Os06g0115200 Os06g0115200 protein in Oryza sativa

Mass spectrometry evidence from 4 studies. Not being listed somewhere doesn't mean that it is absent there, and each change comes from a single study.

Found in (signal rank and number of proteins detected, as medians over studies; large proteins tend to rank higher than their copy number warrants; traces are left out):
* leaf  #3300 of 7500 (3 studies, 3100 to 4800)
* shoot  #2800 of 4300 (1 study)
* seed  #3700 of 6000 (1 study)

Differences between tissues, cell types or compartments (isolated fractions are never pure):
* Oryza sativa; seed vs leaf: 1.5× lower (n=3)